## Malonyl-CoA

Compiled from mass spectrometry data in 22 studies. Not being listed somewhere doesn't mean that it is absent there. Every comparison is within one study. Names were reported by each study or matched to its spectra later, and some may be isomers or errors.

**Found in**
left ventricle (Homo sapiens) — 3 studies
right ventricle (Homo sapiens) — 2 studies
liver (Mus musculus) — 2 studies
heart (Mus musculus) — 2 studies
liver (Rattus norvegicus) — 2 studies
cultured cells (Saccharomyces cerevisiae) — 2 studies
larva (Danio rerio) — 1 study
embryo (Danio rerio) — 1 study
cultured cells (Escherichia coli) — 1 study
prostate (Homo sapiens) — 1 study
HepG2 cells (Homo sapiens) — 1 study
fibroblasts (Homo sapiens) — 1 study
CAR T cells (Homo sapiens) — 1 study
K562 cells (Homo sapiens) — 1 study
SGBS adipocytes (Homo sapiens) — 1 study
BT-474 cells (Homo sapiens) — 1 study
CAL-120 cells (Homo sapiens) — 1 study
HCC1806 cells (Homo sapiens) — 1 study
Hs 578T cells (Homo sapiens) — 1 study
MCF7 cells (Homo sapiens) — 1 study
MDA-MB-231 cells (Homo sapiens) — 1 study
MDA-MB-468 cells (Homo sapiens) — 1 study
SUM159PT cells (Homo sapiens) — 1 study
hematopoietic stem and progenitor cells (Mus musculus) — 1 study
bone marrow-derived macrophages (Mus musculus) — 1 study
MEL cells (Mus musculus) — 1 study
small intestine (Mus musculus) — 1 study
heart (Rattus norvegicus) — 1 study

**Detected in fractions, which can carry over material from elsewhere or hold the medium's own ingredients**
BT-474 cells, culture medium (Homo sapiens) — 1 study

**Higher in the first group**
mouse 3T3-L1 cells | day 7 of differentiation vs day 0, control siRNA | quantified only in si-Ctr day 7 (n=3)
human BT-474 breast cancer cells | 5 uM TVB-2640 vs untreated | 31× (n=3)
human BT-474 breast cancer cells | 5 uM TVB-3166 vs untreated | 20× (n=3)
human BT-474 breast cancer cells | 10 mM dimethylmalonate vs untreated | 1.5× (n=3)
human BT-474 breast cancer cells | 200 nM GSK2194069 vs vehicle control | 14× (n=3)
human BT-474 breast cancer cells | 500 nM GSK2194069 vs vehicle control | 26× (n=3)
human BT-474 breast cancer cells (intracellular metabolites) | 40 uM Fasnall plus 5 mM dimethylmalonate vs 40 uM Fasnall alone | 3.5× (n=3)
heart of adult female NSG mice | Fasnall (6 h) vs control | 5.9× (n=3)
mouse erythroleukemia (MEL) cells | inosine vs vehicle, both in 2,000 nM folic acid | 2.6× (n=3)
mouse erythroleukemia (MEL) cells | inosine vs vehicle, both in 100 nM folic acid | 2.4× (n=3)
human SGBS cells differentiated into adipocytes in culture (intracellular extracts) | DINCH vs no plasticizer, both with GW9662 | 3.1× (n=4)
human SGBS cells differentiated into adipocytes in culture (intracellular extracts) | MINCH vs no plasticizer, both with GW9662 | 5.4× (n=4)
human SGBS cells differentiated into adipocytes in culture (intracellular extracts) | rosiglitazone vs no rosiglitazone, both with GW9662 | 3.1× (n=4)
human SGBS cells differentiated in culture into adipocytes | rosiglitazone vs untreated differentiation | 16× (n=4)
small intestine of adult mice | cysteine-rich diet vs purified control diet | 3.2× (n=7)

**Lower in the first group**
mouse 3T3-L1 cells | Idh3b siRNA vs control siRNA, day 7 of differentiation | 4.5× (n=3)
human BT-474 breast cancer cells | 0.05 µM rotenone vs untreated (24 h) | 3.6× (n=3)
human BT-474 breast cancer cells | 0.1 µM rotenone vs untreated (24 h) | 4.4× (n=3)
human BT-474 breast cancer cells | 1 µM rotenone vs untreated (24 h) | 5.8× (n=3)
human BT-474 breast cancer cells | 2 µM rotenone vs untreated (24 h) | 5.2× (n=3); this study has 3 more such comparisons
human BT-474 breast cancer cells | 5 µM Fasnall vs vehicle | 2.8× (n=3)
human BT-474 breast cancer cells | 10 µM Fasnall vs vehicle | 2.7× (n=3)
human BT-474 breast cancer cells | 20 µM Fasnall vs vehicle | 2.7× (n=3)
human BT-474 breast cancer cells | 40 µM Fasnall vs vehicle | 5.7× (n=3)
human BT-474 breast cancer cells (intracellular metabolites) | 5 uM Fasnall vs untreated | 4× (n=3)
human BT-474 breast cancer cells (intracellular metabolites) | 40 uM Fasnall vs untreated | 50× (n=3)
met6 knockout Saccharomyces cerevisiae CEN.PK cells | 4 h methionine removal vs 0 h (methionine-supplemented) | 6.4× (n=3)
SAM1 SAM2 double-knockout Saccharomyces cerevisiae cells (CEN.PK) | 4 h after SAM withdrawal vs 0 h | 9.8× (n=3)
SAM1 SAM2 double-knockout Saccharomyces cerevisiae cells (CEN.PK) | 6 h after SAM withdrawal vs 0 h | 8× (n=3)
cultured human fibroblasts from patients | 5 days low serum vs standard culture, patient fibroblasts | 4.9× (n=7)
cultured human fibroblasts from patients | 5 days low serum vs standard culture, control fibroblasts | 13× (n=7)